# Mus musculus Gnal (Guanine nucleotide-binding protein G(olf) subunit alpha)

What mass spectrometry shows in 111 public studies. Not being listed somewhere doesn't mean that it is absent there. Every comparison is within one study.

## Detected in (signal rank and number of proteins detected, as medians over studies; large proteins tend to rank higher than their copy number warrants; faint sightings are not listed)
- calvaria	#330 of 4600 (1 study)
- caudate putamen	#220 of 1500 (1 study)
- olfactory bulb	#430 of 4800 (2 studies, 250 to 600)
- striatum	#530 of 4900 (10 studies, middle half 350 to 660)
- nucleus accumbens	#520 of 1700 (4 studies, 490 to 560)
- frontal cortex	#860 of 4200 (3 studies, 670 to 1900)
- pelvis	#1300 of 6100 (1 study)
- forearm bone	#1400 of 6400 (1 study)
- cortex	#1300 of 4200 (3 studies, 1300 to 1800)
- forebrain	#1900 of 7600 (1 study)
- medial forebrain bundle	#930 of 1500 (1 study)
- ventral mesencephalon	#960 of 1500 (1 study)
- sciatic nerve	#2100 of 6700 (2 studies, 2000 to 2100)
- dentate gyrus	#1600 of 3800 (2 studies, 1100 to 2200)
- corpus callosum	#2000 of 5100 (2 studies, 1600 to 2400)
- brain	#2100 of 5700 (36 studies, middle half 1600 to 2500)
- forebrain excitatory neurons	#1900 of 4700 (1 study)
- saliva	#1300 of 2200 (1 study)
- cerebral cortex	#2400 of 6300 (11 studies, middle half 1600 to 3300)
- dorsal root ganglion	#2800 of 8800 (2 studies, 2700 to 2900)
- primary neurons	#3000 of 9200 (1 study)
- hippocampus	#2500 of 5900 (18 studies, middle half 1700 to 3400)
- cortical neurons	#3200 of 8600 (1 study)
- prefrontal cortex	#2600 of 5600 (4 studies, 1900 to 4400)
- midbrain	#2600 of 5100 (1 study)
- NIH-3T3 cells	#2800 of 5700 (1 study)
- thalamus	#3600 of 8800 (1 study)
- cerebellum	#3200 of 6600 (5 studies, 1100 to 4300)
- femur	#3100 of 6200 (1 study)
- kidney	#5800 of 11000 (1 study)

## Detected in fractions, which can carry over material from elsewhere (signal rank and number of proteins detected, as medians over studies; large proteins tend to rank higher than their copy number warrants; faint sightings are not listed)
- striatum, synaptosomes	#65 of 7800 (1 study)
- cultured cancer cell lines, extracellular vesicles	#94 of 1400 (1 study)
- striatum synaptosomes, synaptosomes	#130 of 2500 (1 study)
- striatum, synaptic membranes	#460 of 2700 (2 studies, 350 to 580)
- brain, extracellular vesicles	#670 of 3700 (1 study)
- cerebral cortex, synaptoneurosomes	#1200 of 8600 (1 study)
- brain, synaptic vesicles	#740 of 3100 (1 study)
- brain, membranes	#840 of 4000 (2 studies, 830 to 850)
- frontal cortex, synaptosomes	#820 of 2800 (1 study)
- cerebral cortex, synaptosomes	#1300 of 6400 (2 studies, 1200 to 1400)
- cerebral cortex, cytosol	#2300 of 8200 (1 study)

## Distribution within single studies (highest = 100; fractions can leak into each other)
- cerebral cortex 100, hippocampus 87, cerebellum 49
- brain 100, liver 21, kidney 18
- dorsal spinal cord 100, sciatic nerve 49, dorsal root ganglion 30
- olfactory bulb 100, striatum 52, frontal cortex 46, septum 13, down to cerebellum 6

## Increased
- 4 weeks vs 1 week of age, in brain of C57BL/6J mice: 2.6x (n=9)
- 12 weeks high-fat diet vs chow diet, in wild type, in brown adipose tissue of mice: 1.4x (n=4)

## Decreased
- R6/2 vs non-carrier, both with astrocyte-targeted ZFP, in striatum of mice: 2.3x (n=3)

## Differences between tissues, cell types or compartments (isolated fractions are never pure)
- isolated brain endothelial cells vs full brain tissue, in Mus musculus: quantified only in Full brain (n=4)
- cerebellum vs frontal cortex, in Mus musculus: 6.7x lower (n=8)
- dorsal spinal cord vs dorsal root ganglia, in Mus musculus: 2.9x higher (n=6)
- kidney vs brain, in Mus musculus: 5.2x lower (n=2)
- kidney vs brain, in Mus musculus: 5.6x lower (n=2)
- liver vs brain, in Mus musculus: 4.1x lower (n=2)
- liver vs brain, in Mus musculus: 4.9x lower (n=2)